# FAHFA 38:4

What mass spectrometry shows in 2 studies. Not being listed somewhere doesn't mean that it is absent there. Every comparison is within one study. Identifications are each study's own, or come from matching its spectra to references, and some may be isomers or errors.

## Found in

• blood plasma (Homo sapiens); 1 study
• umbilical cord blood plasma (Homo sapiens); 1 study
• cord blood plasma (Homo sapiens); 1 study
• blood plasma (Rattus norvegicus); 1 study

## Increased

• maternal blood plasma from pregnant women | delivery vs first trimester | 2.3-fold (n=56)
• plasma of pregnant women | delivery vs first trimester | 2.8-fold (n=44)

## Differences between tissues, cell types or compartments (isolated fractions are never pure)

• Homo sapiens | cord blood vs first trimester maternal plasma | 2-fold higher (n=44)